Caenorhabditis elegans C34E7.4 GM2 Activator Protein family member

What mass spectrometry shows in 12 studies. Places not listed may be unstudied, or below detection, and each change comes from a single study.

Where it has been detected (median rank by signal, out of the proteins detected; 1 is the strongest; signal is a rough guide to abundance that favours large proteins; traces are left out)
- larva | no. 590 of 3300 (1 study)
- whole body | no. 830 of 5100 (3 studies, 710 to 1600)
- dauer larva | no. 1000 of 3100 (1 study)
- adult worm | no. 1100 of 2100 (1 study)
- whole animal | no. 1700 of 4100 (2 studies, 1500 to 1900)
- whole organism | no. 2100 of 3800 (3 studies, 350 to 2400)

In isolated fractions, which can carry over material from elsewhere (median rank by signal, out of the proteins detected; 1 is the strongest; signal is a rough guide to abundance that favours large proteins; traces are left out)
- whole-animal lysate, soluble fraction | no. 590 of 4000 (1 study)

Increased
- daf-2(e1370) vs wild type, both at day 15 of adulthood [whole adult C. elegans worms]: 1.8-fold (n=4)
- adult day 12 vs adult day 2, both control RNAi [whole adult Caenorhabditis elegans worms fed E. coli HT115]: 1.9-fold (n=5)

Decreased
- adult day 5 vs adult day 1 [single whole adult Caenorhabditis elegans worms]: 1.6-fold (n=11)
- added Sip1 vs no added chaperone [insoluble fraction of lysate from non-synchronized hsp-17 deletion Caenorhabditis elegans heated at 37 °C]: 2.4-fold (n=4)
- day 15 vs day 1 of adulthood, wild type [whole adult C. elegans worms]: 1.6-fold (n=4)
- cisplatin (300 ug/ml, 6 h) vs untreated [1-day-old adult Caenorhabditis elegans wild-type worms]: 1.5-fold (n=4)
- cisplatin (300 ug/ml, 6 h) vs untreated, in sek-1 mutants [1-day-old adult Caenorhabditis elegans sek-1 mutant worms]: 1.5-fold (n=4)